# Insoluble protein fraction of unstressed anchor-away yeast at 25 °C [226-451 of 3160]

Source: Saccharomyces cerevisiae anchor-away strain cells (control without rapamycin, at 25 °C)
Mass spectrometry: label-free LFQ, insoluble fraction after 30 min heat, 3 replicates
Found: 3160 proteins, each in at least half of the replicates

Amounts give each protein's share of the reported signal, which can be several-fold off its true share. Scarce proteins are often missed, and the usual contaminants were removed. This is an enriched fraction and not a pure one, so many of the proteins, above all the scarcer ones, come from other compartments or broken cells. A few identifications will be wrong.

| Gene name | Name | Abundance (%) | Usual location |
| --- | --- | --- | --- |
| SEC53 | Phosphomannomutase | 0.06 | cytoplasm |
| RLP7 | Ribosome biogenesis protein RLP7 | 0.06 | nucleus and nucleolus |
| EGD1 | Nascent polypeptide-associated complex subunit beta-1 | 0.059 | cytoplasm and nucleus |
| OLA1 | Obg-like ATPase 1 | 0.058 | cytoplasm |
| CDC48 | Cell division control protein 48 | 0.058 | microsome and endoplasmic reticulum |
| NCP1 | NADPH--cytochrome P450 reductase | 0.057 | endoplasmic reticulum and mitochondrion |
| RPA135 | DNA-directed RNA polymerase I subunit RPA135 | 0.057 | nucleus and nucleolus |
| CCT8 | T-complex protein 1 subunit theta | 0.057 | cytoplasm |
| SCT1 | Glycerol-3-phosphate O-acyltransferase 1 | 0.056 | endoplasmic reticulum |
| RHO1 | GTP-binding protein RHO1 | 0.056 | cell membrane and endosome membrane |
| NUG1 | Nuclear GTP-binding protein NUG1 | 0.056 | nucleus |
| SAR1 | Small COPII coat GTPase SAR1 | 0.056 | cytoplasmic vesicle and copii-coated vesicle membrane |
| HXK2 | Hexokinase-2 | 0.056 |  |
| HHT1 | Histone H3 | 0.056 | nucleus and chromosome |
| ADE3 | C-1-tetrahydrofolate synthase, cytoplasmic | 0.056 | cytoplasm and nucleus |
| TIF6 | Eukaryotic translation initiation factor 6 | 0.055 | cytoplasm and nucleus |
| NPL3 | Serine/arginine (SR)-type shuttling mRNA binding protein NPL3 | 0.055 | cytoplasm and nucleus |
| RPL17B | Large ribosomal subunit protein uL22B | 0.055 | cytoplasm |
| LAT1 | Dihydrolipoyllysine-residue acetyltransferase component of pyruvate dehydrogenase complex, mitochondrial | 0.055 | mitochondrion |
| HMG1 | 3-hydroxy-3-methylglutaryl-coenzyme A reductase 1 | 0.054 | endoplasmic reticulum and nucleus |
| ATP5 | ATP synthase subunit 5, mitochondrial | 0.054 | mitochondrion |
| CDC60 | Leucine--tRNA ligase, cytoplasmic | 0.054 | cytoplasm |
| GPP1 | Glycerol-1-phosphate phosphohydrolase 1 | 0.054 | cytoplasm and nucleus |
| OM45 | Mitochondrial outer membrane protein OM45 | 0.052 | mitochondrion |
| CCT3 | T-complex protein 1 subunit gamma | 0.051 | cytoplasm |
| ALO1 | D-arabinono-1,4-lactone oxidase | 0.051 | mitochondrion |
| ERG27 | 3-keto-steroid reductase ERG27 | 0.051 | endoplasmic reticulum and lipid droplet |
| PDA1 | Pyruvate dehydrogenase E1 component subunit alpha, mitochondrial | 0.051 | mitochondrion |
| ACS2 | Acetyl-coenzyme A synthetase 2 | 0.051 | cytoplasm and nucleus |
| SEC63 | Protein translocation protein SEC63 | 0.05 | endoplasmic reticulum and nucleus |
| YOP1 | Protein YOP1 | 0.05 | endoplasmic reticulum and Golgi |
| GSF2 | Glucose-signaling factor 2 | 0.05 | endoplasmic reticulum |
| GUA1 | GMP synthase [glutamine-hydrolyzing] | 0.049 | cytoplasm and cytosol |
| TKL1 | Transketolase 1 | 0.049 |  |
| ALA1 | Alanine--tRNA ligase, mitochondrial | 0.049 | cytoplasm and mitochondrion |
| ATP7 | ATP synthase subunit d, mitochondrial | 0.049 | mitochondrion |
| KRS1 | Lysine--tRNA ligase, cytoplasmic | 0.049 | cytoplasm |
| ERG5 | C-22 sterol desaturase ERG5 | 0.049 | endoplasmic reticulum |
| RPL4B | Large ribosomal subunit protein uL4B | 0.048 | cytoplasm and nucleus |
| LSP1 | Sphingolipid long chain base-responsive protein LSP1 | 0.048 | cytoplasm and cell cortex |
| SHM2 | Serine hydroxymethyltransferase, cytosolic | 0.048 | cytoplasm |
| ATP4 | ATP synthase subunit 4, mitochondrial | 0.048 | mitochondrion |
| SSS1 | Protein transport protein SSS1 | 0.047 | endoplasmic reticulum |
| TCB3 | Tricalbin-3 | 0.047 | cell membrane and endoplasmic reticulum |
| PDR5 | Pleiotropic ABC efflux transporter of multiple drugs | 0.047 | cell membrane |
| TGL3 | Triacylglycerol lipase 3 | 0.047 | lipid droplet |
| CYT1 | Cytochrome c1, heme protein, mitochondrial | 0.046 | mitochondrion |
| ZEO1 | Protein ZEO1 | 0.046 | cell membrane |
| SAM1 | S-adenosylmethionine synthase 1 | 0.046 |  |
| UTP10 | U3 small nucleolar RNA-associated protein 10 | 0.046 | nucleus and nucleolus |
| THS1 | Threonine--tRNA ligase, cytoplasmic | 0.046 | cytoplasm |
| SUI2 | Eukaryotic translation initiation factor 2 subunit alpha | 0.045 | cytoplasm and cytosol |
| RPL42B/RPL42A | Large ribosomal subunit protein eL42B | 0.045 | cytoplasm |
| EBP2 | rRNA-processing protein EBP2 | 0.044 | nucleus and nucleolus |
| POM152 | Nucleoporin POM152 | 0.044 | nucleus and nuclear pore complex |
| CHC1 | Clathrin heavy chain | 0.044 | cytoplasmic vesicle membrane and membrane |
| RPS29B | Small ribosomal subunit protein uS14B | 0.044 | cytoplasm |
| ERB1 | Ribosome biogenesis protein ERB1 | 0.044 | nucleus and nucleolus |
| YBT1 | ATP-dependent bile acid permease | 0.044 | vacuole |
| SEC17 | Alpha-soluble NSF attachment protein | 0.044 | membrane |
| HOM6 | Homoserine dehydrogenase | 0.044 |  |
| SRO9 | RNA-binding protein SRO9 | 0.043 | cytoplasm |
| TSA1 | Peroxiredoxin TSA1 | 0.043 | cytoplasm |
| NAN1 | NET1-associated nuclear protein 1 | 0.042 | nucleus and nucleolus |
| SEC4 | Ras-related protein SEC4 | 0.042 | cytoplasmic vesicle and secretory vesicle membrane |
| QCR7 | Cytochrome b-c1 complex subunit 7, mitochondrial | 0.042 | mitochondrion |
| YDR341C | Arginine--tRNA ligase, cytoplasmic | 0.041 | cytoplasm and cytosol |
| CYC1 | Cytochrome c isoform 1 | 0.041 | mitochondrion |
| IDH1 | Isocitrate dehydrogenase [NAD] subunit 1, mitochondrial | 0.041 | mitochondrion |
| RPC40 | DNA-directed RNA polymerases I and III subunit RPAC1 | 0.041 | nucleus and nucleolus |
| YNR021W | UPF0674 endoplasmic reticulum membrane protein YNR021W | 0.041 | endoplasmic reticulum |
| RPL26A | Large ribosomal subunit protein uL24A | 0.041 | cytoplasm |
| CCT7 | T-complex protein 1 subunit eta | 0.039 | cytoplasm |
| ILV3 | Dihydroxy-acid dehydratase, mitochondrial | 0.039 | mitochondrion |
| NOC2 | Nucleolar complex protein 2 | 0.039 | nucleus and nucleolus |
| HSP104 | Heat shock protein 104 | 0.039 | cytoplasm and nucleus |
| PDI1 | Protein disulfide-isomerase | 0.039 | endoplasmic reticulum |
| CIC1 | Proteasome-interacting protein CIC1 | 0.039 | nucleus and nucleolus |
| MAP1 | Methionine aminopeptidase 1 | 0.039 | cytoplasm |
| SES1 | Serine--tRNA ligase, cytoplasmic | 0.039 | cytoplasm and cytosol |
| PET10 | Protein PET10 | 0.039 | lipid droplet and membrane |
| IPP1 | Inorganic pyrophosphatase | 0.038 | cytoplasm |
| YPT31 | GTP-binding protein YPT31/YPT8 | 0.038 | Golgi |
| SEC21 | Coatomer subunit gamma | 0.038 | cytoplasm and Golgi |
| NOP12 | Nucleolar protein 12 | 0.038 | nucleus and nucleolus |
| LYS20 | Homocitrate synthase, cytosolic isozyme | 0.038 | cytoplasm |
| UTP4 | U3 small nucleolar RNA-associated protein 4 | 0.037 | nucleus and nucleolus |
| PWP1 | Periodic tryptophan protein 1 | 0.037 |  |
| PMT2 | Dolichyl-phosphate-mannose--protein mannosyltransferase 2 | 0.036 | endoplasmic reticulum |
| CCT2 | T-complex protein 1 subunit beta | 0.036 | cytoplasm |
| OLE1 | Acyl-CoA desaturase 1 | 0.036 | endoplasmic reticulum |
| FAA4 | Long-chain-fatty-acid--CoA ligase 4 | 0.036 | lipid droplet |
| ERP1 | Protein ERP1 | 0.036 | endoplasmic reticulum |
| RBG1 | Ribosome-interacting GTPase 1 | 0.035 | cytoplasm |
| RIP1 | Cytochrome b-c1 complex subunit Rieske, mitochondrial | 0.035 | mitochondrion |
| PHO88 | SRP-independent targeting protein 3 | 0.035 | endoplasmic reticulum and mitochondrion |
| MIC60 | MICOS complex subunit MIC60 | 0.035 | mitochondrion |
| NOP7 | Pescadillo homolog | 0.035 | nucleus and nucleolus |
| TCP1 | T-complex protein 1 subunit alpha | 0.035 | cytoplasm |
| COX6 | Cytochrome c oxidase subunit 6, mitochondrial | 0.035 | mitochondrion |
| NOG2 | Nucleolar GTP-binding protein 2 | 0.035 | nucleus and nucleolus |
| KGD1 | 2-oxoglutarate dehydrogenase, mitochondrial | 0.035 | mitochondrion |
| STE24 | CAAX prenyl protease 1 | 0.035 | endoplasmic reticulum |
| BRX1 | Ribosome biogenesis protein BRX1 | 0.034 | nucleus and nucleolus |
| COX2 | Cytochrome c oxidase subunit 2 | 0.034 | mitochondrion |
| MES1 | Methionine--tRNA ligase, cytoplasmic | 0.034 | cytoplasm |
| RRP12 | Ribosomal RNA-processing protein 12 | 0.034 | cytoplasm and nucleus |
| PUF6 | Pumilio homology domain family member 6 | 0.034 | bud tip and nucleus |
| AAC1 | ADP,ATP carrier protein 1 | 0.034 | mitochondrion |
| SPT16 | FACT complex subunit SPT16 | 0.034 | nucleus and chromosome |
| HXT3 | Low-affinity glucose transporter HXT3 | 0.034 | membrane |
| SSH1 | Sec sixty-one protein homolog | 0.033 | endoplasmic reticulum |
| PST2 | Protoplast secreted protein 2 | 0.033 | secreted |
| MAK21 | Ribosome biogenesis protein MAK21 | 0.033 | nucleus and nucleolus |
| CBR1 | NADH-cytochrome b5 reductase 1 | 0.033 | mitochondrion |
| ERG13 | Hydroxymethylglutaryl-CoA synthase | 0.033 |  |
| ARF1 | ADP-ribosylation factor 1 | 0.033 | Golgi |
| DED81 | Asparagine--tRNA ligase, cytoplasmic | 0.033 | cytoplasm and cytosol |
| RPA49 | DNA-directed RNA polymerase I subunit RPA49 | 0.033 | nucleus and nucleolus |
| ERG20 | Farnesyl pyrophosphate synthase | 0.033 |  |
| FRS2 | Phenylalanine--tRNA ligase alpha subunit | 0.032 | cytoplasm |
| SNU13 | 13 kDa ribonucleoprotein-associated protein | 0.032 | nucleus and nucleolus |
| GAS5 | 1,3-beta-glucanosyltransferase GAS5 | 0.032 | secreted and cell wall |
| MNN2 | Alpha-1,2-mannosyltransferase MNN2 | 0.032 | Golgi |
| VMA13 | V-type proton ATPase subunit H | 0.032 | vacuole |
| VTC4 | Vacuolar transporter chaperone complex subunit 4 | 0.032 | vacuole and cytoplasm |
| EHT1 | Medium-chain fatty acid ethyl ester synthase/esterase 2 | 0.032 |  |
| RPN2 | 26S proteasome regulatory subunit RPN2 | 0.032 |  |
| YHR020W | Putative proline--tRNA ligase YHR020W | 0.032 |  |
| PRP43 | Pre-mRNA-splicing factor ATP-dependent RNA helicase PRP43 | 0.032 | nucleus |
| YPT1 | GTP-binding protein YPT1 | 0.031 | endoplasmic reticulum and Golgi |
| PDR1 | Transcription factor PDR1 | 0.031 | nucleus |
| VMA6 | V-type proton ATPase subunit d | 0.031 | vacuole |
| FRS1 | Phenylalanine--tRNA ligase beta subunit | 0.031 | cytoplasm |
| SBP1 | Single-stranded nucleic acid-binding protein | 0.031 | cytoplasm and nucleus |
| TIF3 | Eukaryotic translation initiation factor 4B | 0.031 |  |
| EMP24 | Endosomal protein P24B | 0.031 | endoplasmic reticulum and Golgi |
| CPR1 | Peptidyl-prolyl cis-trans isomerase | 0.031 | cytoplasm and nucleus |
| FRE1 | Ferric/cupric reductase transmembrane component 1 | 0.031 | cell membrane |
| MET6 | 5-methyltetrahydropteroyltriglutamate--homocysteine methyltransferase | 0.031 |  |
| LPD1 | Dihydrolipoyl dehydrogenase, mitochondrial | 0.031 | mitochondrion |
| NAT1 | N-terminal acetyltransferase A complex subunit NAT1 | 0.031 | cytoplasm |
| VMA4 | V-type proton ATPase subunit E | 0.03 | vacuole |
| ACO1 | Aconitate hydratase, mitochondrial | 0.03 | mitochondrion and cytoplasm |
| YGR054W | Eukaryotic translation initiation factor 2A | 0.03 |  |
| SEC27 | Coatomer subunit beta' | 0.03 | cytoplasm and Golgi |
| NDI1 | Rotenone-insensitive NADH-ubiquinone oxidoreductase, mitochondrial | 0.029 | mitochondrion |
| ILV2 | Acetolactate synthase catalytic subunit, mitochondrial | 0.029 | mitochondrion |
| SHM1 | Serine hydroxymethyltransferase, mitochondrial | 0.029 | mitochondrion |
| TCB2 | Tricalbin-2 | 0.029 | cell membrane and endoplasmic reticulum |
| IST2 | Increased sodium tolerance protein 2 | 0.029 | cell membrane |
| UTP22 | U3 small nucleolar RNA-associated protein 22 | 0.029 | nucleus and nucleolus |
| TY1B-MR1 | Transposon Ty1-MR1 Gag-Pol polyprotein | 0.029 | cytoplasm and nucleus |
| ERG10 | Acetyl-CoA acetyltransferase | 0.029 | cytoplasm and cytosol |
| MDM38 | Mitochondrial distribution and morphology protein 38 | 0.029 | mitochondrion |
| MCR1 | NADH-cytochrome b5 reductase 2 | 0.028 | mitochondrion |
| STI1 | Heat shock protein STI1 | 0.028 | cytoplasm |
| PEP1 | Vacuolar protein sorting/targeting protein VPS10 | 0.028 | Golgi and prevacuolar compartment membrane |
| ADH3 | Alcohol dehydrogenase 3, mitochondrial | 0.028 | mitochondrion |
| COP1 | Coatomer subunit alpha | 0.028 | cytoplasm and Golgi |
| RRB1 | Ribosome assembly protein RRB1 | 0.028 | nucleus |
| VPS1 | Vacuolar protein sorting-associated protein 1 | 0.028 | cytoplasm and cytoskeleton |
| SEC23 | Protein transport protein SEC23 | 0.028 | cytoplasmic vesicle and copii-coated vesicle membrane |
| HMO1 | High mobility group protein 1 | 0.028 | nucleus and nucleolus |
| TIF35 | Eukaryotic translation initiation factor 3 subunit G | 0.028 | cytoplasm |
| KTR1 | Alpha-1,2 mannosyltransferase KTR1 | 0.027 | Golgi |
| WTM1 | Transcriptional modulator WTM1 | 0.027 | cytoplasm and nucleus |
| ARO1 | Pentafunctional AROM polypeptide | 0.027 | cytoplasm |
| PMT1 | Dolichyl-phosphate-mannose--protein mannosyltransferase 1 | 0.027 | endoplasmic reticulum |
| NCE102 | Non-classical export protein 2 | 0.027 | cell membrane |
| CYS3 | Cystathionine gamma-lyase | 0.027 | cytoplasm |
| LSO2 | Protein LSO2 | 0.027 | nucleus and cytoplasm |
| VAC8 | Vacuolar protein 8 | 0.027 | vacuole |
| PYC2 | Pyruvate carboxylase 2 | 0.027 | cytoplasm |
| HCR1 | Eukaryotic translation initiation factor 3 subunit J | 0.027 | cytoplasm |
| SSO2 | Protein SSO2 | 0.027 | membrane |
| SHE10 | Outer spore wall assembly protein SHE10 | 0.026 | mitochondrion |
| TIM44 | Mitochondrial import inner membrane translocase subunit TIM44 | 0.026 | mitochondrion |
| GLN4 | Glutamine--tRNA ligase | 0.026 |  |
| SEC24 | Protein transport protein SEC24 | 0.026 | cytoplasm and cytoplasmic vesicle |
| BGL2 | Glucan 1,3-beta-glucosidase | 0.026 | secreted and cell wall |
| VTC2 | Vacuolar transporter chaperone complex subunit 2 | 0.026 | vacuole and cytoplasm |
| MSC7 | Putative aldehyde dehydrogenase-like protein YHR039C | 0.026 | endoplasmic reticulum |
| GLC7 | Serine/threonine-protein phosphatase PP1-2 | 0.026 | cytoplasm and nucleus |
| KRE2 | Glycolipid 2-alpha-mannosyltransferase | 0.026 | Golgi |
| HXT7/HXT6 | High-affinity hexose transporter HXT7 | 0.026 | membrane |
| CYB5 | Cytochrome b5 | 0.026 | endoplasmic reticulum and microsome membrane |
| KRE33 | RNA cytidine acetyltransferase | 0.025 | nucleus and nucleolus |
| MTR4 | ATP-dependent RNA helicase DOB1 | 0.025 | nucleus |
| YCF1 | Metal resistance protein YCF1 | 0.025 | vacuole |
| UGP1 | UTP--glucose-1-phosphate uridylyltransferase | 0.025 |  |
| NOP4 | Nucleolar protein 4 | 0.025 | nucleus and nucleolus |
| WBP1 | Dolichyl-diphosphooligosaccharide--protein glycosyltransferase subunit WBP1 | 0.025 | endoplasmic reticulum |
| MKT1 | Post-transcriptional regulator MKT1 | 0.025 | cytoplasm and cytosol |
| ASN1 | Asparagine synthetase [glutamine-hydrolyzing] 1 | 0.025 |  |
| THR4 | Threonine synthase | 0.025 |  |
| MAE1 | NAD-dependent malic enzyme, mitochondrial | 0.025 | mitochondrion |
| GLY1 | Low specificity L-threonine aldolase | 0.025 |  |
| UTP8 | U3 small nucleolar RNA-associated protein 8 | 0.025 | nucleus and nucleolus |
| NCL1 | Multisite-specific tRNA:(cytosine-C(5))-methyltransferase | 0.025 | nucleus and nucleolus |
| YCP4 | Flavoprotein-like protein YCP4 | 0.025 | cytoplasm and membrane raft |
| CCT6 | T-complex protein 1 subunit zeta | 0.025 | cytoplasm |
| TSC13 | Very-long-chain enoyl-CoA reductase | 0.025 | endoplasmic reticulum |
| SEC26 | Coatomer subunit beta | 0.024 | cytoplasm and Golgi |
| TUB2 | Tubulin beta chain | 0.024 | cytoplasm and cytoskeleton |
| MPP10 | U3 small nucleolar RNA-associated protein MPP10 | 0.024 | nucleus and nucleolus |
| PHB1 | Prohibitin-1 | 0.024 | mitochondrion |
| IDP1 | Isocitrate dehydrogenase [NADP], mitochondrial | 0.024 | mitochondrion |
| RSN1 | Uncharacterized protein RSN1 | 0.024 | membrane |
| FUR1 | Uracil phosphoribosyltransferase | 0.024 |  |
| NMD3 | 60S ribosomal export protein NMD3 | 0.024 | cytoplasm and nucleus |
| MNN5 | Alpha-1,2-mannosyltransferase MNN5 | 0.024 | Golgi |
| LCB2 | Serine palmitoyltransferase 2 | 0.024 | cytoplasm and endoplasmic reticulum |
| GDB1 | Glycogen debranching enzyme | 0.024 | mitochondrion and cytoplasm |
| PMT4 | Dolichyl-phosphate-mannose--protein mannosyltransferase 4 | 0.024 | endoplasmic reticulum |
| GDA1 | Guanosine-diphosphatase | 0.024 | Golgi |
| YTM1 | Ribosome biogenesis protein YTM1 | 0.024 | nucleus and nucleolus |
| FPR3 | Peptidyl-prolyl cis-trans isomerase | 0.024 | nucleus and nucleolus |
| SUI1 | Eukaryotic translation initiation factor eIF-1 | 0.024 |  |
| HOM2 | Aspartate-semialdehyde dehydrogenase | 0.024 | cytoplasm and cytosol |
| SEC13 | Protein transport protein SEC13 | 0.024 | cytoplasmic vesicle and copii-coated vesicle membrane |
| GAR1 | H/ACA ribonucleoprotein complex subunit GAR1 | 0.023 | nucleus and nucleolus |
| PGA3 | Plasma membrane-associated coenzyme Q6 reductase PGA3 | 0.023 | cell membrane and endoplasmic reticulum |
| AAT2 | Aspartate aminotransferase, cytoplasmic | 0.023 | cytoplasm and peroxisome |
| ERG26 | Sterol-4-alpha-carboxylate 3-dehydrogenase ERG26, decarboxylating | 0.023 | endoplasmic reticulum |
| MDN1 | Midasin | 0.023 | nucleus and nucleolus |